Title: Whole-cell proteome of human MIA PaCa-2 pancreatic carcinoma cells [1-303 of 4863]

MIA PaCa-2 is a poorly differentiated human pancreatic carcinoma cell line. It was one of five pancreatic lines profiled in a study of the cancer-associated mucin MUC13. Whole-cell lysates were digested and measured by label-free data-independent LC-MS.

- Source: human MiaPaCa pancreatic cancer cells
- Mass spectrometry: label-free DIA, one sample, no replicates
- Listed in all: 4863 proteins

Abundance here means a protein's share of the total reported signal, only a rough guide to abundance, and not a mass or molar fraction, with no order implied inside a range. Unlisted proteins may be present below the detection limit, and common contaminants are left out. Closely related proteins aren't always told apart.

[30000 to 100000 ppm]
- ACTB
- VIM

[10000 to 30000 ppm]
- EEF1A1
- GAPDH
- H4C1
- HSP90AA1
- HSPA8

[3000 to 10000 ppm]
- ACTA2
- ACTN4
- AHNAK
- ALDH1A1
- ALDOA
- ANXA1
- ANXA2
- ATP5F1A
- DPP4
- EEF2
- ENO1
- H2AX
- H2BC12L
- H3C1
- HNRNPA2B1
- HNRNPC
- HSP90AB1
- HSPA9
- HSPB1
- HSPD1
- KRT18
- KRT8
- LDHA
- LMNA
- MDH2
- MYH9
- NCL
- NPM1
- PGK1
- PKM
- PPIA
- PRDX1
- RPS27A
- S100A6
- SLC25A6
- TMSB4X
- TPI1
- TUBA1C
- TUBB4B
- UBA1
- YWHAE

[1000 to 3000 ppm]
- ACTN1
- AHCY
- AHNAK2
- ANXA6
- ATP5F1B
- CALM1
- CALR
- CANX
- CAP1
- CCT2
- CCT3
- CCT4
- CCT5
- CCT6A
- CCT7
- CCT8
- CD44
- CFL1
- CFL2
- CLIC1
- CLTC
- COTL1
- DDX17
- DDX39B
- DHX9
- DYNC1H1
- EEF1D
- EEF1G
- EIF4A1
- EIF4A2
- EIF5A
- EZR
- FASN
- FKBP4
- FLNA
- FLNB
- GANAB
- GDI2
- GOT2
- GPI
- GSTP1
- H1-5
- HNRNPA1
- HNRNPA3
- HNRNPD
- HNRNPH1
- HNRNPK
- HNRNPL
- HNRNPM
- HNRNPU
- HSP90B1
- HSPA4
- HSPA5
- HSPE1
- ILF3
- KRT19
- LGALS1
- LMNB1
- LRPPRC
- MIF
- MTHFD1
- MYOF
- NAMPT
- NME2
- NONO
- NQO1
- P4HB
- PABPC1
- PARP1
- PCBP1
- PDIA3
- PDIA4
- PEBP1
- PFN1
- PGAM1
- PHB1
- PHB2
- PLEC
- PPA1
- PPIB
- PRDX6
- PRKDC
- PYGB
- RACK1
- RAN
- RPL12
- RPL3
- RPL4
- RPL5
- RPL6
- RPL7
- RPL7A
- RPLP0
- RPLP2
- RPN1
- RPS11
- RPS12
- RPS13
- RPS16
- RPS18
- RPS19
- RPS2
- RPS3
- RPS3A
- RPS4X
- RPS8
- RPS9
- RPSA
- S100A11
- S100A4
- SERBP1
- SFPQ
- SOD1
- STIP1
- SYNCRIP
- TAGLN2
- TALDO1
- TCP1
- TKT
- TUBB
- TUFM
- VCL
- VCP
- VDAC1
- WARS1
- XRCC5
- XRCC6
- YWHAG
- YWHAQ
- YWHAZ

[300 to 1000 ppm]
- AARS1
- ACLY
- AKR1C1
- ANXA5
- AP2B1
- ARHGDIA
- CAPZB
- CSE1L
- DARS1
- DDB1
- DDX21
- DDX3X
- DDX5
- EEF1B2
- EIF2S3
- EIF3A
- EIF3B
- EIF4G1
- EPRS1
- GARS1
- GART
- GLO1
- GLUD1
- GMPS
- GSTO1
- H1-4
- H2BC26
- H3-7
- HDGF
- HDLBP
- HMGB1
- HNRNPF
- HSPA1B
- HSPH1
- IARS1
- IMMT
- IMPDH2
- IQGAP1
- KARS1
- KHSRP
- KPNB1
- KTN1
- LMNB2
- LRRC59
- MACROH2A1
- MATR3
- MDH1
- MSN
- MYBBP1A
- MYL6
- NPEPPS
- PA2G4
- PARK7
- PCNA
- PDIA6
- PFKP
- PLIN3
- PPP2R1A
- PRDX2
- PRKCSH
- PRPF8
- PSMA1
- PSMA6
- PSMD2
- PSME1
- PTBP1
- PTMA
- RAB1A
- RANBP1
- RARS1
- RBBP7
- RBMX
- RPL10
- RPL10A
- RPL11
- RPL13
- RPL17
- RPL18
- RPL18A
- RPL23
- RPL23A
- RPL24
- RPL26
- RPL27
- RPL34
- RPL8
- RPL9
- RPS14
- RPS15A
- RPS20
- RPS5
- RPS6
- RUVBL1
- RUVBL2
- SERPINH1
- SET
- SF3B1
- SF3B3
- SLC25A3
- SLC25A5
- SND1
- SNRNP200
- SP100
- SPTAN1
- SPTBN1
- SRI
- SSB
- STMN1
- SUPT16H
- TFRC
- TLN1
- TOP1
- TPM1
- TRAP1
- TRIM28
- TRIM4
- TUBA4A
- TUBB6
- TXN
- TXNRD1
- UAP1
- VDAC2
- WDR1
- XPO1
- YWHAB

Vimentin is the most abundant protein, consistent with the mesenchymal-like character of this poorly differentiated line, while keratins 8 and 18 are present but rank lower than in differentiated carcinoma lines. Aldehyde dehydrogenase 1A1 is notably abundant.